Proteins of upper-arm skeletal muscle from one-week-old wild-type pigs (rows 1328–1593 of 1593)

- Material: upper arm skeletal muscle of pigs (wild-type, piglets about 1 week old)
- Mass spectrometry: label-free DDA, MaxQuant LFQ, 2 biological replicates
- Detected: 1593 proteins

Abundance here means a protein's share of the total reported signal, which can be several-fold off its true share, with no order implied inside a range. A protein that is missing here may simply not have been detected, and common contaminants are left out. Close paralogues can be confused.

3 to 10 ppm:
ATP-binding cassette sub-family F member 1 (ABCF1); Large proline-rich protein BAG6 (BAG6); Caspase-3 (CASP3); CD9 antigen (CD9); Casein kinase II subunit beta (CSNK2B); Dolichyl-diphosphooligosaccharide--protein glycosyltransferase subunit DAD1 (DAD1); mitogen-activated protein kinase 12 (NP_001020395.1); FAS-associated death domain protein (NP_001026967.1); prolyl 4-hydroxylase subunit alpha-1 precursor (NP_001090904.1); NAD-dependent protein deacylase sirtuin-5, mitochondrial (NP_001098778.1); alpha-2-macroglobulin receptor-associated protein precursor (NP_001106907.1); glycogen phosphorylase, liver form (NP_001116644.1); bifunctional purine biosynthesis protein PURH (NP_001124208.1); DCC-interacting protein 13-alpha (NP_001128438.1); H/ACA ribonucleoprotein complex subunit 4 (NP_001136140.1).
chloride intracellular channel protein 5 (NP_001185852.2); A-kinase anchor protein 1, mitochondrial (NP_001191702.1); protein Niban (NP_001230148.1); RNA 3-terminal phosphate cyclase (NP_001230399.1); 1,2-dihydroxy-3-keto-5-methylthiopentene dioxygenase (NP_001230627.1); nuclear receptor-binding protein (NP_001231168.1); NADP-dependent malic enzyme, mitochondrial (NP_001231187.1); nucleolar protein 56 (NP_001231234.1); omega-amidase NIT2 (NP_001231271.1); saccharopine dehydrogenase-like oxidoreductase (NP_001231318.1); protein FAM49B (NP_001231368.1); NADH dehydrogenase (NP_001231814.1); leucine-rich repeat-containing protein 59 (NP_001231880.1); delta-1-pyrroline-5-carboxylate dehydrogenase, mitochondrial (NP_001239142.1); peptidyl-prolyl cis-trans isomerase FKBP9 precursor (NP_001239161.1).
peroxiredoxin-5, mitochondrial (NP_999309.1); tropomodulin-3 (NP_999459.1); Pyridoxal kinase (PDXK); Platelet endothelial cell adhesion molecule (PECAM1); Protein phosphatase 1 regulatory subunit 14B (PPP1R14B); 5'-AMP-activated protein kinase catalytic subunit alpha-2 (PRKAA2); Proteasome subunit beta type-7 (PSMB7); Ras-related protein Rab-14 (RAB14); RNA-binding protein 4B (RBM4B); Signal transducer and activator of transcription 1 (STAT1); Signal transducer and activator of transcription 3 (STAT3); Small ubiquitin-related modifier 1 (SUMO1); Transcription factor A, mitochondrial (TFAM); Thimet oligopeptidase (THOP1); Vitronectin (VTN).
RNA-binding protein 24 (XP_001925482.1); regulation of nuclear pre-mRNA domain-containing protein 1B isoform X2 (XP_001925742.2); mitochondrial 10-formyltetrahydrofolate dehydrogenase (XP_001926622.4); vacuolar protein sorting-associated protein 28 homolog (XP_001927493.1); coatomer subunit zeta-1 isoform X2 (XP_001927584.1); acetyl-CoA acetyltransferase, cytosolic (XP_001928380.1); density-regulated protein (XP_001928883.1); LDLR chaperone MESD (XP_001928898.1); activator of 90 kDa heat shock protein ATPase homolog 1 (XP_001928925.1); cytosolic purine 5-nucleotidase (XP_001929313.3); eukaryotic translation initiation factor 3 subunit J (XP_003121581.3); coiled-coil-helix-coiled-coil-helix domain-containing protein 2 (XP_003124496.1); E3 ubiquitin-protein ligase CHIP (XP_003124756.2); phosducin-like protein 3 (XP_003124947.3); protein FAM136A (XP_003125099.3).
eukaryotic translation initiation factor 3 subunit H isoform X1 (XP_003125563.2); rho-related GTP-binding protein RhoC isoform X2 (XP_003125894.1); peptidyl-prolyl cis-trans isomerase FKBP11 (XP_003126145.1); tubulin alpha-8 chain (XP_003126645.3); serine/threonine-protein phosphatase 5 (XP_003127282.4); SUMO-activating enzyme subunit 1 isoform X1 (XP_003127291.1); procollagen-lysine,2-oxoglutarate 5-dioxygenase 1 (XP_003127625.1); glucosamine-6-phosphate isomerase 2 isoform X1 (XP_003128996.1); KDEL motif-containing protein 2 isoform X9 (XP_003129882.1); cerebral dopamine neurotrophic factor (XP_003130787.1); cullin-4A (XP_003131149.1); galactokinase (XP_003131241.1); dnaJ homolog subfamily C member 7 (XP_003131457.2); 26S proteasome non-ATPase regulatory subunit 9 (XP_003132922.1); heat shock protein beta-3 (XP_003134015.1).
peptidyl-prolyl cis-trans isomerase NIMA-interacting 4 (XP_003135228.1); calponin-2 (XP_003354007.2); serrate RNA effector molecule homolog (XP_003354527.2); DCN1-like protein 1 isoform X1 (XP_003358743.1); coiled-coil domain-containing protein 58 (XP_003358841.2); RNA-binding protein 39 isoform X4 (XP_003360013.1); lipoamide acyltransferase component of branched-chain alpha-keto acid dehydrogenase complex, mitochondrial isoform X2 (XP_003481553.2); 26S proteasome non-ATPase regulatory subunit 12 (XP_003483009.1); mitochondrial carnitine/acylcarnitine carrier protein (XP_003483226.1); vacuolar protein sorting-associated protein 29 isoform X2 (XP_003483474.1); COP9 signalosome complex subunit 7a (XP_005652655.1); 39S ribosomal protein L4, mitochondrial isoform X2 (XP_005654912.1); protein LYRIC isoform X2 (XP_005655405.1); hydroxymethylglutaryl-CoA lyase, mitochondrial isoform X5 (XP_005656110.2); RNA-binding protein EWS isoform X11 (XP_005657399.1).
putative RNA-binding protein Luc7-like 2 isoform X4 (XP_005657795.1); protein FAM98B (XP_005659821.1); galectin-3 isoform X1 (XP_005660031.1); vesicular integral-membrane protein VIP36 isoform X1 (XP_005661508.1); eukaryotic peptide chain release factor subunit 1 isoform X2 (XP_005661751.1); isoamyl acetate-hydrolyzing esterase 1 homolog isoform X2 (XP_005662805.1); enoyl-CoA hydratase domain-containing protein 3, mitochondrial (XP_005668259.3); protein SGT1 homolog (XP_005668506.1); nucleoside diphosphate kinase A isoform X1 (XP_005668988.1); coronin-1C (XP_005670809.2); histone-binding protein RBBP7 isoform X4 (XP_005673516.1); translocon-associated protein subunit delta isoform X2 (XP_005674066.1); platelet-activating factor acetylhydrolase isoform X4 (XP_013833453.1); 1-acyl-sn-glycerol-3-phosphate acyltransferase epsilon isoform X1 (XP_013839444.1); 3-hydroxybutyrate dehydrogenase type 2 (XP_013844819.1).
transcriptional activator protein Pur-alpha (XP_013850661.1); histone deacetylase 1 (XP_013854570.2); plasma membrane calcium-transporting ATPase 4 isoform X2 (XP_020918855.1); phosphotriesterase-related protein isoform X1 (XP_020919699.1); importin-9 isoform X2 (XP_020920179.1); protein phosphatase 1 regulatory subunit 12B isoform X1 (XP_020920206.1); cullin-2 (XP_020920642.1); ubiquitin-fold modifier 1 isoform X2 (XP_020920924.1); protein-lysine N-methyltransferase N6AMT2 (XP_020921094.1); monocarboxylate transporter 4 (XP_020922027.1); nuclear protein localization protein 4 homolog (XP_020922135.1); synaptogyrin-2 (XP_020922213.1); alanyl-tRNA editing protein Aarsd1 (XP_020922627.1); putative protein PTGES3L isoform X2 (XP_020922630.1); coatomer subunit zeta-2 (XP_020922751.1).
coronin-6 (XP_020923176.1); phosphatidylinositol transfer protein alpha isoform isoform X3 (XP_020923221.1); alpha-2-antiplasmin (XP_020923238.1); dual specificity mitogen-activated protein kinase kinase 3 isoform X6 (XP_020923719.1); actin-related protein 2/3 complex subunit 4 isoform X2 (XP_020923906.1); catenin beta-1 isoform X1 (XP_020924225.1); E3 ubiquitin-protein ligase RNF123 isoform X2 (XP_020924430.1); protein ABHD14B (XP_020924534.1); cellular nucleic acid-binding protein isoform X6 (XP_020925087.1); eukaryotic translation initiation factor 2A isoform X1 (XP_020925259.1); peroxisomal bifunctional enzyme (XP_020925638.1); dynamin-like 120 kDa protein, mitochondrial isoform X4 (XP_020925725.1); splicing factor U2AF 35 kDa subunit isoform X1 (XP_020926707.1); calcium/calmodulin-dependent protein kinase type II subunit gamma isoform X25 (XP_020927779.1); ATPase family AAA domain-containing protein 1 isoform X1 (XP_020928765.1).
serine/threonine-protein phosphatase PGAM5, mitochondrial isoform X2 (XP_020929600.1); insulin-degrading enzyme isoform X4 (XP_020929662.1); erlin-2 isoform X2 (XP_020930230.1); integrin-linked kinase-associated serine/threonine phosphatase 2C isoform X2 (XP_020930381.1); Golgi reassembly-stacking protein 2 (XP_020930487.1); tensin-1 (XP_020930866.1); splicing factor 3B subunit 1 isoform X2 (XP_020931174.1); arf-GAP domain and FG repeat-containing protein 1 isoform X12 (XP_020931531.1); 3-hydroxyisobutyryl-CoA hydrolase, mitochondrial isoform X1 (XP_020931922.1); vesicle-associated membrane protein-associated protein B isoform X1 (XP_020932868.1); casein kinase II subunit alpha (XP_020933851.1); ankyrin-1 (XP_020933972.1); cold-inducible RNA-binding protein isoform X2 (XP_020935057.1); ubiquilin-2 (XP_020935490.1); cilia- and flagella-associated protein 47 (XP_020935753.1).
emerin isoform X2 (XP_020936417.1); mitochondrial-processing peptidase subunit alpha (XP_020936813.1); AP-2 complex subunit alpha-2 isoform X1 (XP_020938239.1); cysteine--tRNA ligase, cytoplasmic isoform X2 (XP_020938291.1); reticulon-3 (XP_020938562.1); alpha-parvin (XP_020938970.1); obscurin isoform X31 (XP_020939035.1); nuclear factor 1 X-type isoform X9 (XP_020939372.1); dynamin-2 isoform X13 (XP_020939471.1); histone-arginine methyltransferase CARM1 isoform X4 (XP_020939483.1); scaffold attachment factor B1 isoform X2 (XP_020939683.1); clathrin light chain B isoform X4 (XP_020940092.1); elastin isoform X26 (XP_020941457.1); adenosylhomocysteinase 2 isoform X1 (XP_020944310.1); TIP41-like protein isoform X3 (XP_020945106.1).
peroxisomal biogenesis factor 19 isoform X2 (XP_020945233.1); ubiquitin-associated protein 2-like isoform X30 (XP_020945450.1); poly(U)-binding-splicing factor PUF60 isoform X2 (XP_020946096.1); sorting nexin-3 isoform X1 (XP_020946444.1); protein canopy homolog 2 isoform X1 (XP_020946556.1); chromobox protein homolog 5 (XP_020947403.1); prolow-density lipoprotein receptor-related protein 1 (XP_020947485.1); methionine-R-sulfoxide reductase B3 isoform X2 (XP_020947615.1); coenzyme Q-binding protein COQ10 homolog A, mitochondrial isoform X3 (XP_020948522.1); protein lin-7 homolog A isoform X3 (XP_020948722.1); NAD-dependent protein deacetylase sirtuin-2 isoform X1 (XP_020948844.1); NEDD8-activating enzyme E1 regulatory subunit (XP_020949669.1); vasodilator-stimulated phosphoprotein isoform X4 (XP_020950221.1); U1 small nuclear ribonucleoprotein 70 kDa (XP_020950368.1); SH3 domain-binding glutamic acid-rich-like protein 3 (XP_020951286.1).
proteasome subunit beta type-2 (XP_020951579.1); thyroid hormone receptor-associated protein 3 (XP_020951588.1); cytosolic 5-nucleotidase 1A (XP_020951648.1); AFG3-like protein 2 (XP_020951683.1); ras-related protein Rab-12 (XP_020951726.1); glycine cleavage system H protein, mitochondrial (XP_020952711.1); EH domain-containing protein 4 (XP_020953010.1); gephyrin isoform X20 (XP_020953682.1); equilibrative nucleoside transporter 1 isoform X1 (XP_020954448.1); GMP reductase 2 isoform X2 (XP_020954871.1); protein ERGIC-53 (XP_020955529.1); sec1 family domain-containing protein 1 isoform X4 (XP_020955562.1); 39S ribosomal protein L1, mitochondrial isoform X4 (XP_020956282.1); ras GTPase-activating protein-binding protein 2 isoform X1 (XP_020957110.1); isobutyryl-CoA dehydrogenase, mitochondrial isoform X3 (XP_020957795.1).

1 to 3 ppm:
cAMP-regulated phosphoprotein 19 (ARPP19); Leukocyte surface antigen CD47 (CD47); Cadherin-5 (CDH5); Phospholipid hydroperoxide glutathione peroxidase (GPX4); U6 snRNA-associated Sm-like protein LSm2 (NP_001116608.1); vacuolar protein sorting-associated protein 26B (NP_001131106.1); sialic acid synthase (NP_001172068.1); cardiomyopathy-associated protein 5 (NP_001184236.1); selenoprotein O (NP_001188360.1); cell cycle and apoptosis regulator protein 2 (NP_001193269.1); phospholysine phosphohistidine inorganic pyrophosphate phosphatase (NP_001230537.1); mannose-1-phosphate guanyltransferase beta (NP_001231470.1); RING-box protein 2 (NP_001231940.1); pre-mRNA-splicing factor ATP-dependent RNA helicase DHX15 (NP_001239141.1); PDZ and LIM domain protein 4 (NP_001272898.1); RWD domain-containing protein 1 isoform X1 (XP_001928555.1); AH receptor-interacting protein isoform X1 (XP_003122504.1); sarcospan (XP_003126463.1); glutamate-rich WD repeat-containing protein 1 (XP_003127319.1); DDB1- and CUL4-associated factor 7 (XP_003131342.1); fragile X mental retardation syndrome-related protein 2 (XP_003132022.3); WD repeat-containing protein 82 (XP_003132297.1); polymerase delta-interacting protein 2 (XP_003358222.2); kinesin light chain 1 isoform X9 (XP_005653595.2); 39S ribosomal protein L10, mitochondrial isoform X2 (XP_005654003.1); cdc42-interacting protein 4 isoform X1 (XP_005654787.1); hsp70-binding protein 1 (XP_005656031.1); MICOS complex subunit MIC10 (XP_005656091.2); armadillo repeat-containing X-linked protein 3 (XP_005657914.1).
serine/threonine-protein phosphatase 2B catalytic subunit beta isoform isoform X6 (XP_005671167.1); cytosolic 5-nucleotidase 3A isoform X3 (XP_005673325.1); collagen alpha-1(XXI) chain isoform X1 (XP_013833223.1); importin-4 (XP_013833641.1); histone deacetylase complex subunit SAP18 (XP_020921102.1); nucleoredoxin (XP_020923187.1); ubiquitin-conjugating enzyme E2 G1 (XP_020923359.1); 1-acyl-sn-glycerol-3-phosphate acyltransferase gamma isoform X1 (XP_020923994.1); ornithine aminotransferase, mitochondrial isoform X2 (XP_020927658.1); CAP-Gly domain-containing linker protein 1 isoform X1 (XP_020928617.1); SPATS2-like protein isoform X3 (XP_020930243.1); BCS1-like isoform X1 (XP_020930303.1); integrin alpha-1 (XP_020932428.1); protein farnesyltransferase/geranylgeranyltransferase type-1 subunit alpha (XP_020933197.1); glycerophosphocholine phosphodiesterase GPCPD1 (XP_020933709.1); coronin-1B (XP_020938415.1); triokinase/FMN cyclase (XP_020938600.1); prolyl 4-hydroxylase subunit alpha-2 isoform X2 (XP_020941099.1); DNA (cytosine-5)-methyltransferase 3A isoform X1 (XP_020941190.1); ribosomal L1 domain-containing protein 1 (XP_020942251.1); septin-10 isoform X1 (XP_020942748.1); beta-centractin (XP_020942919.1); UDP-N-acetylhexosamine pyrophosphorylase isoform X3 (XP_020945161.1); extracellular matrix protein 1 isoform X5 (XP_020945568.1); GDP-L-fucose synthase isoform X2 (XP_020946190.1); transmembrane protein 263 (XP_020947226.1); transmembrane and TPR repeat-containing protein 3 (XP_020948438.1); guanine nucleotide-binding protein G(I)/G(S)/G(O) subunit gamma-12 isoform X1 (XP_020948917.1); IST1 homolog isoform X3 (XP_020949512.1).
leucine-rich repeat-containing protein 47 (XP_020950890.1); protein RCC2 (XP_020951089.1); microtubule-associated protein RP/EB family member 2 isoform X3 (XP_020951924.1); epidermal growth factor receptor substrate 15 isoform X3 (XP_020952326.1); ubiquitin carboxyl-terminal hydrolase 24 isoform X3 (XP_020953473.1); fibronectin type III and SPRY domain-containing protein 2 isoform X2 (XP_020954554.1); serine/arginine-rich splicing factor 5 isoform X2 (XP_020955066.1); echinoderm microtubule-associated protein-like 1 isoform X7 (XP_020955357.1).

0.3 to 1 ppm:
WD40 repeat-containing protein SMU1 (NP_001230827.1); rab-interacting lysosomal protein (XP_013845455.1); proteasomal ubiquitin receptor ADRM1 isoform X2 (XP_020933879.1); protein S100-B (XP_020938149.1).

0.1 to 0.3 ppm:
vacuolar protein-sorting-associated protein 25 (XP_020922637.1).